# Adenine nucleotides, adenosine and uric acid in resting plasma of healthy human adults

Healthy adults served as controls in a study of circulating purines in scleroderma (systemic sclerosis), a disease that can lead to pulmonary hypertension. Blood was drawn at rest directly into a stop solution that halts the breakdown of extracellular nucleotides, then processed to plasma. ATP, ADP and AMP are broken down step by step to adenosine, which is degraded through inosine and hypoxanthine to uric acid.

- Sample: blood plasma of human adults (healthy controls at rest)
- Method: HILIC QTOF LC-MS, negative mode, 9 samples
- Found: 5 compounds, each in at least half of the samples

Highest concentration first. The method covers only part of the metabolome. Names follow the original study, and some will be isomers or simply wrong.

| Rank | Compound |
| --- | --- |
| 1 | Uric acid |
| 2 | ATP |
| 3 | ADP |
| 4 | AMP |
| 5 | Adenosine |

Uric acid, the end product of purine breakdown, is present at far higher concentration than any adenine nucleotide. Among the adenine compounds, levels fall from ATP to ADP, AMP and adenosine, which suggests the stop solution limited breakdown after the blood was drawn.